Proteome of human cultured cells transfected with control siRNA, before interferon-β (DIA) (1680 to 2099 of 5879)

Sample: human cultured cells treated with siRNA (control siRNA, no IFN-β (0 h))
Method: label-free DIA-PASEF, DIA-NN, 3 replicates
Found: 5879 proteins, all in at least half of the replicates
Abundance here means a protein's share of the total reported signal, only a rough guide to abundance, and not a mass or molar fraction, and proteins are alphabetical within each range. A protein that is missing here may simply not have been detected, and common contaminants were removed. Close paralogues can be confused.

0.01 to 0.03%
ABCF1; ACACA; ACTR1A; ADGRG1; AK6; AK9; ALDH5A1; ALDH6A1; ALDH9A1.
ALG5; AMFR; ANO10; ANXA6; AP1G1; AP3B1; ARF5; ARF6; ARMCX3.
ARPC1B; ARPC2; ARPC4; ARPP19; ATP5MF; BAG2; BAZ1B; BCCIP; BCKDK.
BCL2L1; BLMH; BLVRA; BMS1; C11orf98; CALD1; CAMK2D; CAMSAP2; CARHSP1.
CBX1; CCDC86; CD2BP2; CD9; CDCP1; CES1; CHCHD6; CHD8; CHMP1A.
CHMP2B; CHTOP; CKAP5; CLCC1; CLIC4; CLINT1; CLPB; CLUH; CNN2.
COQ6; COQ7; CPNE1; CPSF1; CRAT; CTBP2; CTSL; CYBC1; CYFIP1.
CYP51A1; DBNL; DBT; DCPS; DDX19A; DDX28; DDX39B; DDX50; DENND4C.
DENR; DNAJB1; DNAJC11; DNAJC30; DNASE2; DNM3; DPP7; DPY19L1; DPYSL3.
DUT; DYNC1LI1; EARS2; EDF1; EIF1AX; EIF4E; ELMOD2; ELOB; EPS8L2.
ERAL1; ESYT2; EVPL; EXOC7; EXOSC10; EXOSC4; EXOSC5; EXOSC6; FAHD1.
FAM50A; FARSA; FARSB; FAT1; FOXRED1; G3BP2; GNA11; GNAI2; GNL2.
GOLGA5; GOLIM4; GOT1; GPAA1; GPD2; GPKOW; GRAMD1A; GRB2; GRIPAP1.
GTF3C2; HACL1; HDHD3; HEXA; HGSNAT; HLA-A; HMOX2; HPCAL1; HRAS.
HSD17B7; HSPG2; IBA57; IFNGR1; IGBP1; IK; IPO5; IRAK2; ITGA5.
ITGB5; JAGN1; JMJD6; JPT1; JPT2; KCT2; KDSR; KIAA2013; KIF2A.
KPNA1; KPNA4; KRR1; LAMTOR3; LARP4B; LDAH; LGALS3; LIG1; LIG3.
LMF2; LMO7; LRP10; LRRC47; LSM4; LTA4H; MAFG; MAP2K2; MAP7D3.
MAPK1; MEPCE; MFF; MFGE8; MFN2; MGAT2; MICAL2; MICU1; MPRIP.
MRM3; MRPL10; MRPL2; MRPL20; MRPL39; MRPL40; MRPL45; MRPS11; MRPS14.
MRPS18B; MRPS21; MRPS24; MRTO4; MSH2; MSH6; MT-ATP8; MT-ND1; MTFP1.
MTHFD2; MTUS1; MYH11; MYO1E; NADSYN1; NARS2; NBR1; NCKAP1; NDUFA12.
NDUFA5; NDUFAF2; NDUFB2; NDUFB6; NDUFB7; NDUFB8; NDUFB9; NDUFS4; NDUFS6.
NFS1; NHP2; NIBAN2; NINL; NME3; NMT1; NOL11; NPLOC4; NRP1.
NT5C2; NTMT1; NTPCR; NUDCD1; NUDCD2; NUP107; NUP133; NUP214; NUP54.
OSBP; OSBPL8; OXSR1; PABPC4; PABPN1; PAF1; PAK1IP1; PALLD; PATL1.
PBDC1; PBXIP1; PC; PCBD2; PCCB; PCYT1A; PDCD10; PDS5A; PFKFB3.
PGLS; PIGS; PITPNM1; PKP3; PLEKHB2; PMVK; POFUT1; POGLUT1; POLR1E.
POLR2A; PON3; POP4; PPIL1; PPP2CA; PPP3CA; PQBP1; PRIMPOL; PRKAA1.
PRKAR1A; PRPF3; PRPF40A; PRPS1; PRPS2; PRPSAP1; PRRC2C; PSMB7; PSMD6.
PSMD9; PSPH; PTGES2; PTGR1; PTPRF; PTRH2; PUF60; PUS1; PVR.
PWP2; PYGL; QPCTL; RAB13; RAB34; RANGAP1; RBM15; RBM3; RBM8A.
RCL1; RDH13; RDX; RECQL; RETREG3; RFC2; RFT1; RHEB; RHOG.
RIF1; RMDN1; RMDN3; RNF13; RPA1; RPP38; RPS15; S100A16; SAE1.
SAMHD1; SAR1B; SART1; SART3; SCAMP1; SCAMP2; SDF2L1; SEC16A; SEC23IP.
SEC31A; SEC62; SEC63; SEL1L; SERPINB1; SH3GL1; SHTN1; SIGMAR1; SIN3A.
SLAIN2; SLC12A7; SLC16A1; SLC25A12; SLC27A4; SLC38A2; SLFN5; SLK; SMARCD2.
SMARCE1; SMDT1; SMPD4; SMS; SNW1; SNX1; SPPL2A; SPRYD4; SRP54.
SRPK1; SRRM1; SRXN1; STAU1; STX4; STX6; STX8; SUGT1; SULT1A3/SULT1A4.
SUPT5H; SYMPK; SYNJ2BP; TACC1; TACO1; TAP2; TCEA1; TCERG1; TEX10.
TGFBR2; THNSL1; THOC1; THOC2; TJP1; TM7SF3; TMED5; TMEM160; TMEM167A.
TMEM214; TMEM59; TMOD3; TMT1B; TMUB1; TMX4; TNIP1; TNS4; TOP2B.
TOR1B; TOR3A; TP53BP1; TPD52L2; TRA2B; TRABD; TRAPPC3; TRIM47; TUBB2A.
UBE2G2; UBE2L3; UBE2Z; UBL5; UBQLN2; UBXN4; UCK2; UFL1; UGT1A6.
UPF1; USO1; UTP15; VASP; VCAN; VPS11; WDR33; WDR36; WDR74.
WDR75; XPO7; XRCC1; YBX3; YES1; YIPF4; YIPF5; YIPF6; YLPM1.
YME1L1; ZC3HC1; ZDHHC20; ZFR; ZNF185; ZNF318.